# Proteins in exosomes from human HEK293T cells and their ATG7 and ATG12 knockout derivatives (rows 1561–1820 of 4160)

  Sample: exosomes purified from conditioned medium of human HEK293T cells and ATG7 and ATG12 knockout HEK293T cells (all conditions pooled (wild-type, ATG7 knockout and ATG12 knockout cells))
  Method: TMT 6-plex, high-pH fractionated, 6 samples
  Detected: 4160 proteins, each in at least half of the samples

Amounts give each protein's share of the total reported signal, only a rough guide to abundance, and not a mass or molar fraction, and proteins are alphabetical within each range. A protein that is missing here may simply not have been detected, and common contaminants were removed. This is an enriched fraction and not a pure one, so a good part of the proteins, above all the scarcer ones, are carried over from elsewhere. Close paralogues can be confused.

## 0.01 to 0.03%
Symbol	Description	Known location
AASDHPPT	L-aminoadipate-semialdehyde dehydrogenase-phosphopantetheinyl transferase	cytoplasm and cytosol
ABCC5	ATP-binding cassette sub-family C member 5	basolateral cell membrane and Golgi
ACP1	Low molecular weight phosphotyrosine protein phosphatase	cytoplasm
ADAM15	Disintegrin and metalloproteinase domain-containing protein 15	endomembrane system and cell junction
ADGRL1	Adhesion G protein-coupled receptor L1	cell membrane and cell projection
ADIPOR1	Adiponectin receptor protein 1	cell membrane
AGL	Glycogen debranching enzyme	cytoplasm
AK2	Adenylate kinase 2, mitochondrial	mitochondrion
AKR1A1	Aldo-keto reductase family 1 member A1	cytoplasm and cytosol
AKT3	RAC-gamma serine/threonine-protein kinase	nucleus and cytoplasm
ANKLE2	Ankyrin repeat and LEM domain-containing protein 2	endoplasmic reticulum
ANOS1	Anosmin-1	cell membrane and secreted
ANP32A	Acidic leucine-rich nuclear phosphoprotein 32 family member A	nucleus and cytoplasm
ANXA3	Annexin A3	
AP1G1	AP-1 complex subunit gamma-1	Golgi and cytoplasmic vesicle
APMAP	Adipocyte plasma membrane-associated protein	membrane
ARHGAP17	Rho GTPase-activating protein 17	membrane and cytoplasm
ARHGAP39	Rho GTPase-activating protein 39	nucleus
ARHGEF2	Rho guanine nucleotide exchange factor 2	cytoplasm and cytoskeleton
ARL8B	ADP-ribosylation factor-like protein 8B	late endosome membrane and lysosome
ARPC5	Actin-related protein 2/3 complex subunit 5	cytoplasm and cytoskeleton
ART4	Ecto-ADP-ribosyltransferase 4	cell membrane
ATL3	Atlastin-3	endoplasmic reticulum
ATP6AP1	V-type proton ATPase subunit S1	endoplasmic reticulum and cytoplasmic vesicle
ATP6V1D	V-type proton ATPase subunit D	membrane and cytoplasmic vesicle
ATP6V1H	V-type proton ATPase subunit H	cytoplasmic vesicle and clathrin-coated vesicle membrane
ATXN10	Ataxin-10	cytoplasm and perinuclear region
B4GALT3	Beta-1,4-galactosyltransferase 3	Golgi
BAZ1A	Bromodomain adjacent to zinc finger domain protein 1A	nucleus
BIN1	Myc box-dependent-interacting protein 1	nucleus and cytoplasm
BOP1	Ribosome biogenesis protein BOP1	nucleus and nucleolus
BPGM	Bisphosphoglycerate mutase	
BUD31	Protein BUD31 homolog	nucleus
BZW2	eIF5-mimic protein 1	cytoplasm
C1orf198	Uncharacterized protein C1orf198	cytoplasm
CAMKV	CaM kinase-like vesicle-associated protein	cell membrane and cytoplasmic vesicle membrane
CAPN1	Calpain-1 catalytic subunit	cytoplasm and cell membrane
CAPZA2	F-actin-capping protein subunit alpha-2	
CCDC6	Coiled-coil domain-containing protein 6	cytoplasm and cytoskeleton
CCM2	Cerebral cavernous malformations 2 protein	cytoplasm
CD40	Tumor necrosis factor receptor superfamily member 5	cell membrane and secreted
CETN3	Centrin-3	cytoplasm and cytoskeleton
CHERP	Calcium homeostasis endoplasmic reticulum protein	cytoplasm and perinuclear region
CIAPIN1	Anamorsin	cytoplasm and nucleus
CLASP2	CLIP-associating protein 2	cytoplasm and cytoskeleton
CLCC1	Chloride channel CLIC-like protein 1	endoplasmic reticulum
CLNS1A	Methylosome subunit pICln	cytoplasm and cytosol
COL14A1	Collagen alpha-1(XIV) chain	secreted and extracellular space
COL6A2	Collagen alpha-2(VI) chain	secreted and extracellular space
COPS3	COP9 signalosome complex subunit 3	cytoplasm and nucleus
CORO1B	Coronin-1B	cytoplasm and cytoskeleton
CST3	Cystatin-C	secreted
CUL1	Cullin-1	
DAGLB	Diacylglycerol lipase-beta	cell membrane
DDR2	Discoidin domain-containing receptor 2	cell membrane
DDX55	ATP-dependent RNA helicase DDX55	nucleus and nucleoplasm
DHX29	ATP-dependent RNA helicase DHX29	cytoplasm
DIS3	Exosome complex exonuclease RRP44	cytoplasm and nucleus
DNAJB12	DnaJ homolog subfamily B member 12	endoplasmic reticulum and nucleus
DNMT1	DNA (cytosine-5)-methyltransferase 1	nucleus
DNPH1	5-hydroxymethyl-dUMP N-hydrolase	cytoplasm and nucleus
DYNLRB1/DYNLRB2	Dynein light chain roadblock-type 1	cytoplasm and cytoskeleton
EIF2S3/EIF2S3B	Eukaryotic translation initiation factor 2 subunit 3	cytoplasm and cytosol
EIF3J	Eukaryotic translation initiation factor 3 subunit J	cytoplasm
EIF4G2	Eukaryotic translation initiation factor 4 gamma 2	
EIF6	Eukaryotic translation initiation factor 6	cytoplasm and nucleus
ELOA	Elongin-A	nucleus
ELOC	Elongin-C	nucleus
ELP1	Elongator complex protein 1	cytoplasm and nucleus
EMC1	ER membrane protein complex subunit 1	endoplasmic reticulum
EPN1	Epsin-1	cytoplasm and cell membrane
EXOC2	Exocyst complex component 2	midbody and midbody ring
EXOC4	Exocyst complex component 4	midbody and midbody ring
EXOC8	Exocyst complex component 8	cytoplasm and perinuclear region
EXT1	Exostosin-1	Golgi and endoplasmic reticulum
F13A1	Coagulation factor XIII A chain	cytoplasm and secreted
FAM120A	Constitutive coactivator of PPAR-gamma-like protein 1	cytoplasm and cell membrane
FAR1	Fatty acyl-CoA reductase 1	peroxisome
FDPS	Farnesyl pyrophosphate synthase	cytoplasm
FEN1	Flap endonuclease 1	nucleus and nucleolus
FGFR3	Fibroblast growth factor receptor 3	cell membrane and cytoplasmic vesicle
FKBP10	Peptidyl-prolyl cis-trans isomerase FKBP10	endoplasmic reticulum
FKBP8	Peptidyl-prolyl cis-trans isomerase FKBP8	mitochondrion
FMOD	Fibromodulin	secreted and extracellular space
FRMD8	FERM domain-containing protein 8	cytoplasm and cytosol
FTSJ1	tRNA (cytidine(32)/guanosine(34)-2'-O)-methyltransferase	cytoplasm and nucleus
FUS	RNA-binding protein FUS	nucleus
FZD7	Frizzled-7	cell membrane and endosome membrane
GABARAPL2	Gamma-aminobutyric acid receptor-associated protein-like 2	cytoplasmic vesicle and autophagosome
GALK1	Galactokinase	
GALNT7	N-acetylgalactosaminyltransferase 7	Golgi
GAP43	Neuromodulin	cell membrane and cell projection
GDPD1	Lysophospholipase D GDPD1	cytoplasm and membrane
GEMIN8	Gem-associated protein 8	nucleus and gem
GNAZ	Guanine nucleotide-binding protein G(z) subunit alpha	membrane
GPHN	Gephyrin	postsynaptic cell membrane and cell membrane
GPM6B	Neuronal membrane glycoprotein M6-b	cell membrane
GTF2I	General transcription factor II-I	cytoplasm and nucleus
GTSE1	G2 and S phase-expressed protein 1	cytoplasm and cytoskeleton
HARS1	Histidine--tRNA ligase, cytoplasmic	cytoplasm
HCFC1	Host cell factor 1	cytoplasm and nucleus
HECTD1	E3 ubiquitin-protein ligase HECTD1	
HINT3	Adenosine 5'-monophosphoramidase HINT3	cytoplasm and nucleus
HLA-DPB1	HLA class II histocompatibility antigen, DP beta 1 chain	cell membrane and endoplasmic reticulum
HLA-G	HLA class I histocompatibility antigen, alpha chain G	cell membrane and endoplasmic reticulum
HLTF	Helicase-like transcription factor	cytoplasm and nucleus
HMGB1/HMGB1P1	High mobility group protein B1	nucleus and chromosome
HNRNPA3	Heterogeneous nuclear ribonucleoprotein A3	nucleus
HNRNPUL2	Heterogeneous nuclear ribonucleoprotein U-like protein 2	nucleus
HS2ST1	Heparan sulfate 2-O-sulfotransferase 1	Golgi
HSPA13	Heat shock 70 kDa protein 13	microsome and endoplasmic reticulum
HSPE1	10 kDa heat shock protein, mitochondrial	mitochondrion
IFNGR1	Interferon gamma receptor 1	cell membrane
IGF2BP3	Insulin-like growth factor 2 mRNA-binding protein 3	nucleus and cytoplasm
IK	Protein Red	nucleus and nucleoplasm
IKBIP	Inhibitor of nuclear factor kappa-B kinase-interacting protein	endoplasmic reticulum
ILVBL	2-hydroxyacyl-CoA lyase 2	endoplasmic reticulum
IPO7	Importin-7	cytoplasm and nucleus
KHDRBS1	KH domain-containing, RNA-binding, signal transduction-associated protein 1	nucleus and cytoplasm
KHNYN	Protein KHNYN	
KIAA1549	UPF0606 protein KIAA1549	membrane and cell projection
KPNA1	Importin subunit alpha-5	cytoplasm and nucleus
L1RE1	LINE-1 retrotransposable element ORF1 protein	nucleus and nucleolus
LGR4	Leucine-rich repeat-containing G-protein coupled receptor 4	cell membrane
LNPEP	Leucyl-cystinyl aminopeptidase	cell membrane and secreted
LPL	Lipoprotein lipase	cell membrane and secreted
LRRC8A	Volume-regulated anion channel subunit LRRC8A	cell membrane and lysosome
LTBP1	Latent-transforming growth factor beta-binding protein 1	secreted and extracellular space
LTV1	Protein LTV1 homolog	cytoplasm
LYPLA1	Acyl-protein thioesterase 1	cytoplasm and cell membrane
MAP2K2	Dual specificity mitogen-activated protein kinase kinase 2	cytoplasm and membrane
MCC	Colorectal mutant cancer protein	cell membrane and cell projection
MCM2	DNA replication licensing factor MCM2	nucleus and chromosome
MCM7	DNA replication licensing factor MCM7	nucleus and chromosome
MET	Hepatocyte growth factor receptor	membrane and secreted
MLEC	Malectin	endoplasmic reticulum
MLF2	Myeloid leukemia factor 2	cytoplasm and nucleus
MOGS	Mannosyl-oligosaccharide glucosidase	endoplasmic reticulum
MOXD1	DBH-like monooxygenase protein 1	endoplasmic reticulum
MTA2	Metastasis-associated protein MTA2	nucleus
MTAP	S-methyl-5'-thioadenosine phosphorylase	cytoplasm and nucleus
MYO5A	Unconventional myosin-Va	
NAA10	N-alpha-acetyltransferase 10	cytoplasm and nucleus
NAALAD2	N-acetylated-alpha-linked acidic dipeptidase 2	cell membrane
NCAPD2	Condensin complex subunit 1	nucleus and cytoplasm
NCAPH	Condensin complex subunit 2	nucleus and cytoplasm
NCLN	BOS complex subunit NCLN	endoplasmic reticulum
NDRG2	Protein NDRG2	cytoplasm and perinuclear region
NECTIN3	Nectin-3	cell membrane and postsynaptic cell membrane
NEK9	Serine/threonine-protein kinase Nek9	cytoplasm and nucleus
NLGN2	Neuroligin-2	cell membrane and postsynaptic cell membrane
NOB1	RNA-binding protein NOB1	nucleus
NOLC1	Nucleolar and coiled-body phosphoprotein 1	nucleus and nucleolus
NOP2	28S rRNA (cytosine(4447)-C(5))-methyltransferase	nucleus and nucleolus
NPC1	NPC intracellular cholesterol transporter 1	late endosome membrane and lysosome
NUCB1	Nucleobindin-1	Golgi and cytoplasm
OSBP	Oxysterol-binding protein 1	cytoplasm and cytosol
PCDHGC3	Protocadherin gamma-C3	cell membrane
PCOLCE2	Procollagen C-endopeptidase enhancer 2	secreted
PDLIM5	PDZ and LIM domain protein 5	postsynaptic density and presynapse
PDLIM7	PDZ and LIM domain protein 7	cytoplasm and cytoskeleton
PEA15	Astrocytic phosphoprotein PEA-15	cytoplasm
PES1	Pescadillo homolog	nucleus and nucleolus
PFDN6	Prefoldin subunit 6	
PI4K2B	Phosphatidylinositol 4-kinase type 2-beta	cytoplasm and cytosol
PIP4K2A	Phosphatidylinositol 5-phosphate 4-kinase type-2 alpha	cell membrane and nucleus
PLAUR	Urokinase plasminogen activator surface receptor	cell membrane and cell projection
PLCG1	1-phosphatidylinositol 4,5-bisphosphate phosphodiesterase gamma-1	cell projection and lamellipodium
PLD3	5'-3' exonuclease PLD3	endoplasmic reticulum and lysosome
PLIN3	Perilipin-3	lipid droplet and endosome membrane
PLOD3	Multifunctional procollagen lysine hydroxylase and glycosyltransferase LH3	rough endoplasmic reticulum and endoplasmic reticulum
PODXL	Podocalyxin	apical cell membrane and cell projection
POLR2A	DNA-directed RNA polymerase II subunit RPB1	nucleus and cytoplasm
POLR2E	DNA-directed RNA polymerases I, II, and III subunit RPABC1	nucleus and nucleolus
POP1	Ribonucleases P/MRP protein subunit POP1	nucleus and nucleolus
PPAN	Suppressor of SWI4 1 homolog	nucleus and nucleolus
PPIE	Peptidyl-prolyl cis-trans isomerase E	nucleus
PPM1G	Protein phosphatase 1G	cytoplasm and membrane
PPP1CC	Serine/threonine-protein phosphatase PP1-gamma catalytic subunit	cytoplasm and nucleus
PPP2R2A	Serine/threonine-protein phosphatase 2A 55 kDa regulatory subunit B alpha isoform	
PREB	Guanine nucleotide-exchange factor SEC12	endoplasmic reticulum and nucleus
PREP	Prolyl endopeptidase	cytoplasm
PRKAR1A	cAMP-dependent protein kinase type I-alpha regulatory subunit	cell membrane
PRKCB	Protein kinase C beta type	cytoplasm and nucleus
PROSER2	Proline and serine-rich protein 2	
PRRC2C	Protein PRRC2C	cytoplasm and stress granule
PSMB7	Proteasome subunit beta type-7	cytoplasm and nucleus
PSMD14	26S proteasome non-ATPase regulatory subunit 14	
PUM3	Pumilio homolog 3	nucleus and nucleolus
QSOX1	Sulfhydryl oxidase 1	Golgi and secreted
QSOX2	Sulfhydryl oxidase 2	membrane and secreted
RAB4A	Ras-related protein Rab-4A	membrane and cytoplasm
ROR1	Inactive tyrosine-protein kinase transmembrane receptor ROR1	membrane and cell projection
RPA2	Replication protein A 32 kDa subunit	nucleus and pml body
RPA3	Replication protein A 14 kDa subunit	nucleus
RPLP1	Large ribosomal subunit protein P1	
RPS6KA3	Ribosomal protein S6 kinase alpha-3	nucleus and cytoplasm
RRP1B	Ribosomal RNA processing protein 1 homolog B	nucleus and nucleolus
S100A13	Protein S100-A13	cytoplasm and secreted
SAFB2	Scaffold attachment factor B2	cytoplasm and nucleus
SF3A3	Splicing factor 3A subunit 3	nucleus
SFXN1	Sideroflexin-1	mitochondrion
SIRPA	Tyrosine-protein phosphatase non-receptor type substrate 1	membrane
SLC12A4	Solute carrier family 12 member 4	cell membrane
SLC20A2	Sodium-dependent phosphate transporter 2	cell membrane and apical cell membrane
SLC25A3	Solute carrier family 25 member 3	mitochondrion
SLTM	SAFB-like transcription modulator	nucleus
SNX12	Sorting nexin-12	membrane
SNX18	Sorting nexin-18	endomembrane system and endosome membrane
SOSTDC1	Sclerostin domain-containing protein 1	secreted
SQSTM1	Sequestosome-1	cytoplasmic vesicle and autophagosome
SRSF11	Serine/arginine-rich splicing factor 11	nucleus
SRSF2	Serine/arginine-rich splicing factor 2	nucleus and nucleoplasm
SSR1	Translocon-associated protein subunit alpha	endoplasmic reticulum
SSRP1	FACT complex subunit SSRP1	nucleus and nucleolus
STK38	Serine/threonine-protein kinase 38	nucleus and cytoplasm
STON2	Stonin-2	cytoplasm and membrane
STT3A	Dolichyl-diphosphooligosaccharide--protein glycosyltransferase subunit STT3A	endoplasmic reticulum
STT3B	Dolichyl-diphosphooligosaccharide--protein glycosyltransferase subunit STT3B	endoplasmic reticulum
STX10	Syntaxin-10	Golgi
STX16	Syntaxin-16	Golgi and cytoplasm
STX18	Syntaxin-18	endoplasmic reticulum and Golgi
STX3	Syntaxin-3	apical cell membrane and nucleus
SYT1	Synaptotagmin-1	cytoplasmic vesicle and secretory vesicle membrane
TBCB	Tubulin-folding cofactor B	cytoplasm and cytoskeleton
TBCE	Tubulin-specific chaperone E	cytoplasm and cytoskeleton
TECR	Very-long-chain enoyl-CoA reductase	endoplasmic reticulum
TGFBR1	TGF-beta receptor type-1	cell membrane and cell junction
TM9SF3	Transmembrane 9 superfamily member 3	membrane
TMED4	Transmembrane emp24 domain-containing protein 4	endoplasmic reticulum
TNPO1	Transportin-1	cytoplasm and nucleus
TOM1	Target of Myb1 membrane trafficking protein	cytoplasm and endosome membrane
TOR1AIP2	Torsin-1A-interacting protein 2	endoplasmic reticulum and nucleus
TPBG	Trophoblast glycoprotein	cell membrane
TRMT112	Multifunctional methyltransferase subunit TRM112-like protein	nucleus and nucleoplasm
TTC13	Tetratricopeptide repeat protein 13	
TXNDC12	Thioredoxin domain-containing protein 12	endoplasmic reticulum
TXNDC17	Thioredoxin domain-containing protein 17	cytoplasm
TXNL1	Thioredoxin-like protein 1	cytoplasm and nucleus
TYK2	Non-receptor tyrosine-protein kinase TYK2	
UBA6	Ubiquitin-like modifier-activating enzyme 6	
UBR4	E3 ubiquitin-protein ligase UBR4	cytoplasm and cytoskeleton
UQCRC1	Cytochrome b-c1 complex subunit 1, mitochondrial	mitochondrion
USP7	Ubiquitin carboxyl-terminal hydrolase 7	nucleus and cytoplasm
VDAC3	Non-selective voltage-gated ion channel VDAC3	mitochondrion and membrane
VPS25	Vacuolar protein-sorting-associated protein 25	cytoplasm and endosome membrane
VPS35	Vacuolar protein sorting-associated protein 35	cytoplasm and membrane
VTI1A	Vesicle transport through interaction with t-SNAREs homolog 1A	cytoplasmic vesicle and Golgi
WASL	Actin nucleation-promoting factor WASL	cytoplasm and cytoskeleton
WBP2	WW domain-binding protein 2	cytoplasm and nucleus
WDFY1	WD repeat and FYVE domain-containing protein 1	early endosome
WDR44	WD repeat-containing protein 44	cytoplasm and cytosol
WDR48	WD repeat-containing protein 48	nucleus and cytoplasm
WWP1	NEDD4-like E3 ubiquitin-protein ligase WWP1	cytoplasm and cell membrane
XPO1	Exportin-1	cytoplasm and nucleus
XPR1	Solute carrier family 53 member 1	cell membrane
XRCC1	DNA repair protein XRCC1	nucleus and chromosome
XYLT1	Xylosyltransferase 1	Golgi and secreted
ZPR1	Zinc finger protein ZPR1	nucleus and nucleolus
ZW10	Centromere/kinetochore protein zw10 homolog	cytoplasm and endoplasmic reticulum